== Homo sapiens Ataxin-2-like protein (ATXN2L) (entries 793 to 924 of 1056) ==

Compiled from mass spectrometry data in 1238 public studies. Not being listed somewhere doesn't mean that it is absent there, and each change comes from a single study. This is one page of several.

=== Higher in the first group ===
- EBV infection (14 days) vs uninfected [primary B cells isolated from human peripheral blood and cultured]: 1.5× (n=3)
- EBV infection (28 days) vs uninfected [primary B cells isolated from human peripheral blood and cultured]: 1.5× (n=3)
- 48 h after BCR stimulation vs before stimulation [primary chronic lymphocytic leukemia B cells from peripheral blood of patients, cultured ex vivo]: 2.3× (n=6)
- 96 h after BCR stimulation vs before stimulation [primary chronic lymphocytic leukemia B cells from peripheral blood of patients, cultured ex vivo]: 2.4× (n=6)
- colorectal cancer tumor vs adjacent normal tissue [colon tissue from colorectal cancer patients]: 2.4× (n=45)
- colorectal adenocarcinoma vs matched benign colonic mucosa [colorectal adenocarcinoma tissue of colorectal cancer patients vs colonic mucosa of colorectal cancer patients]: 1.9× (n=15)
- CSC-enriched spheroids in serum-free 3D culture vs adherent parental cells in serum-containing medium [human HCT116 colorectal cancer cells]: 1.8× (n=3)
- Httex1 72Q vs Httex1 16Q [urea-soluble insoluble fraction of human HEK293 cells transfected with huntingtin exon 1 constructs]: 2.9× (n=3)
- 25 µM mitragynine (24 h) vs DMSO vehicle [human HT-29 colorectal adenocarcinoma cells]: 1.8× (n=5)
- 50 µM mitragynine (24 h) vs DMSO vehicle [human HT-29 colorectal adenocarcinoma cells]: 1.7× (n=5)
- day 1 vs day 0 of neuronal differentiation [H9 human embryonic stem cells differentiating into induced neurons by NGN2 induction]: 1.4× (n=2)
- iPSC 201B7 vs parental dermal fibroblasts [human induced pluripotent stem cells 201B7 vs human dermal fibroblasts HDF1388 in culture]: 1.7× (n=3)
- hepatocellular carcinoma tumor vs adjacent non-tumor tissue [liver tissue from patients with hepatocellular carcinoma]: 2.8× (n=124)
- lymphocyte-rich hepatocellular carcinoma vs adjacent normal tissue [formalin-fixed paraffin-embedded liver tissue from patients with hepatocellular carcinoma]: 7.5× (n=13)
- classical Hodgkin lymphoma cells vs small lymphocytic lymphoma cells [laser-microdissected cells from FFPE lymph node tissue of a patient with composite lymphoma]: 2.1× (n=4, technical repeats)
- M1 macrophages vs monocytes [monocyte-derived myeloid cells from healthy human blood donors vs monocytes from healthy human blood donors]: 2.4× (n=3)
- M2 macrophages vs monocytes [monocyte-derived myeloid cells from healthy human blood donors vs monocytes from healthy human blood donors]: 2.2× (n=3)
- doxycycline-induced expanded PABPN1 (Ala16) vs vehicle [soluble nuclear fraction of human MB135 myoblasts with inducible PABPN1 Ala16]: 1.9× (n=3)
- signet ring carcinoma cells vs non-cancerous epithelial cells [laser-microdissected cells from formalin-fixed prostate tissue of a patient with signet ring cell carcinoma]: 2× (n=3)
- 48 h after enzymatic dissociation vs undissociated monolayer [human induced pluripotent stem cell-derived retinal pigment epithelium monolayers]: 1.4× (n=3)

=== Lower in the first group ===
- actinomycin D + nutlin-3a vs untreated [human A549 lung carcinoma cells (lysate)]: 2.3× (n=3)
- TWS119 (7 µmol/L) vs DMSO [chronically stimulated human primary CD8+ T cells expanded in culture]: 1.7× (n=3)
- day 25 vs day 0 of differentiation [human cerebral organoids derived from stem cells]: 1.3× (n=4)
- cortical organoids (IDMA medium) vs undifferentiated iPSCs [10-week cortical organoids differentiated from human induced pluripotent stem cells vs human induced pluripotent stem cells (UCLiOO017-A-1 line)]: 1.5× (n=3)
- cortical organoids (BrainPhys medium) vs undifferentiated iPSCs [10-week cortical organoids differentiated from human induced pluripotent stem cells vs human induced pluripotent stem cells (UCLiOO017-A-1 line)]: 3.1× (n=3)
- 30 days of differentiation vs undifferentiated stem cells [human neocortex-derived neuroepithelial stem cell cultures]: 1.8× (n=3)
- 60 days of differentiation vs undifferentiated stem cells [human neocortex-derived neuroepithelial stem cell cultures]: 2.9× (n=3)
- 90 days of differentiation vs undifferentiated stem cells [human neocortex-derived neuroepithelial stem cell cultures]: 3.7× (n=3)
- 120 days of differentiation vs undifferentiated stem cells [human neocortex-derived neuroepithelial stem cell cultures]: 2.1× (n=2)
- embryoid body differentiation vs undifferentiated stem cells [embryoid bodies differentiated from human H9 embryonic stem cells vs human H9 embryonic stem cells]: 1.3× (n=3)
- UVA irradiation (7 days) vs unirradiated [primary normal human epidermal keratinocytes (NHEK) expanded in culture]: quantified only in control 7 d (n=3)
- chronic heat stress 39 °C for 4 days vs 37 °C, wild type [human HEK293T cells]: 1.7× (n=3)
- day 12 of hepatogenic differentiation vs day 0 undifferentiated [human induced pluripotent stem cells undergoing hepatogenic differentiation]: 2.3× (n=4)
- day 12 of HC3X differentiation vs day 0 undifferentiated [human induced pluripotent stem cells undergoing hepatogenic differentiation]: 2.9× (n=4)
- day 20 of HC3X differentiation vs day 0 undifferentiated [human induced pluripotent stem cells undergoing hepatogenic differentiation]: 2.7× (n=4)
- venetoclax-azacitidine resistant subline vs parental [human HL-60 acute myeloid leukemia cells]: 1.6× (n=4)
- poliovirus (3 h) vs mock [polysomes isolated from human Huh7 cells]: 4.1× (n=3)
- poliovirus (4 h) vs mock [polysomes isolated from human Huh7 cells]: 5.1× (n=3)
- day 7 vs day 0 of differentiation [human imBMEP-A immortalized bone marrow erythroid progenitor cells]: 2.4× (n=8)
- Ngn2-induced neurons (18 days) vs hiPSCs [human hiPSC-derived Ngn2-induced neurons vs human hiPSCs]: 2× (n=2)
- 9 days of differentiation vs undifferentiated iPSCs [human iPSC-derived NGN2-induced glial-free excitatory neurons (igNeurons) differentiated from iPSCs]: 2.8× (n=3)
- day 40 neurons vs undifferentiated iPSCs [human iPSC-derived NGN2-induced glial-free excitatory neurons (igNeurons) differentiated from iPSCs]: 2.3× (n=3)
- day 7 of neuronal induction vs undifferentiated iPSCs [human iPSC-derived cells carrying doxycycline-inducible NGN2, cultured feeder-free]: 1.6× (n=3)
- day 14 of neuronal induction vs undifferentiated iPSCs [human iPSC-derived cells carrying doxycycline-inducible NGN2, cultured feeder-free]: 2.2× (n=3)
- day 17 of differentiation vs day 0 [human induced pluripotent stem cells differentiated into keratinocytes in culture]: 1.7× (n=5)
- day 3 of neuronal differentiation vs undifferentiated iPSCs [human KOLF2.1J iPSCs differentiated into neurons in culture]: 1.5× (n=5)
- day 7 of neuronal differentiation vs undifferentiated iPSCs [human KOLF2.1J iPSCs differentiated into neurons in culture]: 2.3× (n=5)
- day 10 of neuronal differentiation vs undifferentiated iPSCs [human KOLF2.1J iPSCs differentiated into neurons in culture]: 1.7× (n=5)
- day 14 of neuronal differentiation vs undifferentiated iPSCs [human KOLF2.1J iPSCs differentiated into neurons in culture]: 1.9× (n=5); this study has 2 more such comparisons
- day 5 vs day 0 of doxycycline-induced NGN3 differentiation [human NGN3-inducible iPSC-derived neurons (NGN3m line) differentiated in culture]: 2.2× (n=3)
- day 5 vs day 3 of doxycycline-induced NGN3 differentiation [human NGN3-inducible iPSC-derived neurons (NGN3m line) differentiated in culture]: 2× (n=3)
- day 11 of differentiation vs day 0 iPSCs [human Ff-I01 iPSCs differentiated into hepatocyte-like cells in 2D culture]: 1.5× (n=3)
- day 13 of differentiation vs day 0 iPSCs [human Ff-I01 iPSCs differentiated into hepatocyte-like cells in 2D culture]: 1.5× (n=3)
- day 17 of differentiation vs day 0 iPSCs [human Ff-I01 iPSCs differentiated into hepatocyte-like cells in 2D culture]: 1.4× (n=2)
- co-culture with neural progenitor cells vs spheroids alone [human MCF-7 breast cancer cells FACS-sorted from 3D spheroids]: 1.4× (n=4)
- STARD7 shRNA knockdown vs control shRNA [human MCF7 breast cancer cells]: 2.1× (n=3)
- palbociclib (7 days) vs DMSO, in serum-containing medium [human MDA-MB-231 breast cancer cells]: 1.6× (n=2)
- palbociclib (7 days) vs DMSO, serum-free medium for the last 24 h [human MDA-MB-231 breast cancer cells]: 1.4× (n=3)
- palbociclib (7 days) vs DMSO [serum-free culture medium of human MDA-MB-231 breast cancer cells]: 1.4× (n=3)
- 100 nM crenolanib vs DMSO control [human MOLM-14 acute myeloid leukemia cells]: 1.7× (n=3)
- crenolanib plus HPI-1 combination vs DMSO control [human MOLM-14 acute myeloid leukemia cells]: 1.4× (n=3)
- 5 uM brequinar (7 days) vs DMSO [human PaTu-8902 pancreatic cancer cells]: 1.4× (n=3)
- day 3 vs day 0 of neuronal induction, 2D culture [human ReNcell neural stem cells differentiated into neurons]: 1.6× (n=2)
- day 8 vs day 0 of neuronal induction, 2D culture [human ReNcell neural stem cells differentiated into neurons]: 1.8× (n=2)
- day 18 vs day 0 of neuronal induction, 2D culture [human ReNcell neural stem cells differentiated into neurons]: 2× (n=2)
- day 3 vs day 0 of neuronal induction, 3D culture [human ReNcell neural stem cells differentiated into neurons]: 1.5× (n=2); this study has 2 more such comparisons
- retinoic acid in 10% FBS for 6 days vs undifferentiated [human SH-SY5Y neuroblastoma cells]: 1.7× (n=3)
- FB23-2 (8 µM, 24 h) vs DMSO [patient-derived SU-DIPGXIII diffuse midline glioma cells]: 2.8× (n=3)
- 20 nm ammonium gold nanoparticles (15 µg/mL, 24 h) vs untreated [undifferentiated human THP-1 monocytic cells]: 1.5× (n=3)
- PMA-differentiated M0 macrophages vs undifferentiated THP-1 monocytes [PMA-differentiated human THP-1 macrophages vs human THP-1 cells]: 1.7× (n=3)
- H2O2 (60 min) vs untreated [chromatin fraction of human U2OS cells]: 1.6× (n=4)
- DON plus prostratin vs untreated [human U937 promonocytic cells]: 1.3× (n=3)
- aging vs control [human WI-38 fibroblast cells]: 1.3×

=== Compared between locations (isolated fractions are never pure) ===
- nucleus vs cytosol, resting cells [Homo sapiens CD4+ T cells]: 4× lower (n=3)
- membrane/organelle fraction vs cytosol, resting cells [Homo sapiens CD4+ T cells]: 2.6× lower (n=3)
- isolated cerebral vessels vs bulk cortical tissue [cortical brain tissue of healthy adult humans]: 3.9× lower (n=4)
- nuclear vs cytoplasmic fraction, mock-infected [Homo sapiens foreskin fibroblasts]: 1.9× lower (n=3)
- nuclear fraction vs cytoplasmic fraction [Homo sapiens HEK293F cells]: 1.9× lower (n=4)
- microsomes vs cell lysate [human HEK293T cells expressing cleavable epitope-tagged SEC61b]: 1.5× higher (n=3)
- 100,000 g pellet vs 10,000 g pellet [extracellular vesicles from conditioned medium of human Jurkat cells]: 1.8× lower (n=3)
- KURAMOCHI vs CAOV3 cells [Homo sapiens]: 1.6× lower (n=6)
- nucleus vs whole cell input [human neural stem cells]: 1.9× lower (n=4)
- nucleus vs cytosol [human neural stem cells]: 2.1× lower (n=4)
- PC3 vs 22RV1 cells, both vehicle controls in full medium [Homo sapiens]: 1.7× lower (n=2)

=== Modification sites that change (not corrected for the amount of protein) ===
- S111 phosphorylation (Q8WWM7): SARS-CoV-2 infection (24 h) vs mock [human A549-ACE2 cells]: 4.2× higher (n=3)
- S111 phosphorylation (Q8WWM7): 30 min anti-IgM stimulation vs unstimulated, both with DMSO solvent [human BL-2 Burkitt lymphoma cells]: 1.7× higher (n=2)
- S111 phosphorylation (Q8WWM7): MRTX1257 (24 h) vs DMSO [human NCI-H358 lung cancer cells]: 2.9× lower (n=4)
- S111 phosphorylation (Q8WWM7): MRTX1257 (72 h) vs DMSO [human NCI-H358 lung cancer cells]: 1.7× lower (n=4)
- S111 phosphorylation (Q8WWM7): monkeypox virus infection (12 h) vs mock [human foreskin fibroblast HFF-1 cells]: 1.6× higher (n=5)
- S111 phosphorylation (Q8WWM7): monkeypox virus infection (24 h) vs mock [human foreskin fibroblast HFF-1 cells]: 2.5× higher (n=5)
- S111 phosphorylation (Q8WWM7): activation for 15 min vs unstimulated [human Jurkat T cells]: 2.9× higher (n=3)
- S111 phosphorylation (Q8WWM7): activation for 6 h vs unstimulated [human Jurkat T cells]: 4.4× higher (n=3)
- S111 phosphorylation (Q8WWM7): activation for 18 h vs unstimulated [human Jurkat T cells]: 4× higher (n=3)
- S111 phosphorylation (Q8WWM7): 500 nM HSND80 (24 h) vs DMSO [human MDA-MB-231 breast cancer cells]: 2.1× lower (n=4)
- S111 phosphorylation (Q8WWM7): ARS-1620 (24 h) vs DMSO [human MIA PaCa-2 pancreatic cancer cells grown in 3D ultra-low adherence culture]: 7.2× lower (n=3)
- S111 phosphorylation (Q8WWM7): MRTX1257 (24 h) vs DMSO [human MIA PaCa-2 pancreatic cancer cells]: 1.8× lower (n=4)
- S111 phosphorylation (Q8WWM7): lapatinib (24 h) vs DMSO [human OE19 oesophageal adenocarcinoma cells]: 2.9× lower (n=3)
- S111 phosphorylation (Q8WWM7): DYRK1A(WT)-SFB overexpression vs parental [human RPE-1 retinal pigment epithelial cells]: 1.7× higher (n=4)
- S111 phosphorylation (Q8WWM7): kinase-dead DYRK1A(K188R)-SFB vs wild-type DYRK1A-SFB overexpression [human RPE-1 retinal pigment epithelial cells]: 1.7× lower (n=4)
- S111 phosphorylation (Q8WWM7): differentiated adipocytes (solvent) vs preadipocytes [differentiated human SGBS adipocytes at day 12 vs human SGBS preadipocytes]: 4.3× lower (n=4)
- S111 phosphorylation (Q8WWM7): SCF (8 min) vs untreated [human skin-derived mast cells cultured from skin]: 3× higher (n=3)
- S111 phosphorylation (Q8WWM7): SCF (30 min) vs untreated [human skin-derived mast cells cultured from skin]: 5.6× higher (n=3)
- S111 phosphorylation (Q8WWM7): SCF (8 min) vs untreated [human skin-derived mast cells cultured from foreskin tissue]: 3× higher (n=3)
- S111 phosphorylation (Q8WWM7): SCF (30 min) vs untreated [human skin-derived mast cells cultured from foreskin tissue]: 5.6× higher (n=3)
- S111 phosphorylation (Q8WWM7): MRTX1257 (24 h) vs DMSO [human SW837 colorectal cancer cells]: 1.6× lower (n=4)
- S111 phosphorylation (Q8WWM7): lipid-tethered Siglec-9 glycopolypeptide vs vehicle, both with LPS for 5 min [CMAS knockout THP-1 macrophages stimulated with LPS]: 1.5× higher (n=3)
- S111 phosphorylation (Q8WWM7): 10 µM ALGERNON (72 h) vs untreated [human U251 glioblastoma cells]: 1.6× higher (n=4)
- S168 phosphorylation (Q8WWM7): USP7 inhibitor (2 h) vs untreated [human retinal pigment epithelial cells]: 1.5× higher (n=3)
- S168 phosphorylation (Q8WWM7): USP7 inhibitor (4 h) vs untreated [human retinal pigment epithelial cells]: 1.6× higher (n=2)
- S168 phosphorylation (Q8WWM7): okadaic acid vs untreated [human retinal pigment epithelial cells]: 1.6× higher (n=3)
- S286 phosphorylation (Q8WWM7): vvDD-IL2 vaccinia virus infection vs mock [human PANC-1 pancreatic carcinoma cells]: 1.8× higher (n=4)
- S305 phosphorylation (Q8WWM7): DYRK1B-SFB overexpression (doxycycline, 36 h) vs DYRK1B control line [human RPE1 epithelial cells]: 1.4× lower (n=2)
- S306 phosphorylation (Q8WWM7): hypoxia and glucose deprivation vs normoxia and glucose-replete [human 5637 bladder cancer cells]: 2.6× lower (n=3)
- S306 phosphorylation (Q8WWM7): 30 min anti-IgM stimulation vs unstimulated, both with DMSO solvent [human BL-2 Burkitt lymphoma cells]: 2× lower (n=2)
- S306 phosphorylation (Q8WWM7): MRTX1257 (24 h) vs DMSO [human MIA PaCa-2 pancreatic cancer cells]: 1.7× lower (n=4)
- S306 phosphorylation (Q8WWM7): vvDD-IL2 vaccinia virus infection vs mock [human PANC-1 pancreatic carcinoma cells]: 1.7× lower (n=4)
- S306 phosphorylation (Q8WWM7): copanlisib plus subasumstat (24 h) vs vehicle control (24 h) [human pancreatic ductal adenocarcinoma cells]: 2.1× lower (n=3)
- S306 phosphorylation (Q8WWM7): USP7 inhibitor (4 h) vs untreated [human retinal pigment epithelial cells]: 1.3× higher (n=2)
- S306 phosphorylation (Q8WWM7): DYRK1B-SFB overexpression (doxycycline, 36 h) vs DYRK1B control line [human RPE1 epithelial cells]: 1.4× lower (n=2)
- S306 phosphorylation (Q8WWM7): differentiated adipocytes (solvent) vs preadipocytes [differentiated human SGBS adipocytes at day 12 vs human SGBS preadipocytes]: 2.4× lower (n=4)
- S306 phosphorylation (Q8WWM7): LB-100 (4 µM, 12 h) vs untreated [human SW-480 colorectal adenocarcinoma cells]: 2.7× higher (n=4)
- S306 phosphorylation (Q8WWM7): MRTX1257 (72 h) vs DMSO [human SW837 colorectal cancer cells]: 1.9× lower (n=4)
- S306 phosphorylation (Q8WWM7): ionizing irradiation vs untreated, RNA-Bee lysis [human U2OS osteosarcoma cells]: 2.1× lower (n=3)
- S335 phosphorylation (Q8WWM7): HBSS starvation (1 h) vs fed DMEM [human A549 cells]: 2.2× higher (n=6)
- S335 phosphorylation (Q8WWM7): activation for 15 min vs unstimulated [human Jurkat T cells]: 1.9× higher (n=3)
- S335 phosphorylation (Q8WWM7): activation for 6 h vs unstimulated [human Jurkat T cells]: 2.1× higher (n=3)
- S335 phosphorylation (Q8WWM7): MRTX1257 (24 h) vs DMSO [human MIA PaCa-2 pancreatic cancer cells]: 1.9× higher (n=4)
- S335 phosphorylation (Q8WWM7): USP7 inhibitor (2 h) vs untreated [human retinal pigment epithelial cells]: 1.8× higher (n=3)
- S335 phosphorylation (Q8WWM7): USP7 inhibitor (4 h) vs untreated [human retinal pigment epithelial cells]: 2.4× higher (n=2)
- S335 phosphorylation (Q8WWM7): okadaic acid vs untreated [human retinal pigment epithelial cells]: 4× higher (n=3)
- S335 phosphorylation (Q8WWM7): differentiated adipocytes (solvent) vs preadipocytes [differentiated human SGBS adipocytes at day 12 vs human SGBS preadipocytes]: quantified only in preadipocytes (n=4)
- S335 phosphorylation (Q8WWM7): 1Ins analog (10 nM, 15 min) vs unstimulated [human SH-SY5Y neuroblastoma cells, serum-starved for 4 h]: quantified only in 1Ins analog (n=6)